Biotin synthase (bioB) in Cupriavidus metallidurans

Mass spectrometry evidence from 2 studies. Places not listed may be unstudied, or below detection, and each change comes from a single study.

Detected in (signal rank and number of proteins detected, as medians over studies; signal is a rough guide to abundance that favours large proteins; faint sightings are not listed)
- cultured cells; rank 630 of 1900 (2 studies, 110 to 1200)

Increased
- copper ions (2 days) vs untreated — Cupriavidus metallidurans CH34 cells in mineral water — 3-fold (n=3)
- copper ions (3 days) vs untreated — Cupriavidus metallidurans CH34 cells in mineral water — 6.8-fold (n=3)
- copper ions (4 days) vs untreated — Cupriavidus metallidurans CH34 cells in mineral water — 11-fold (n=3)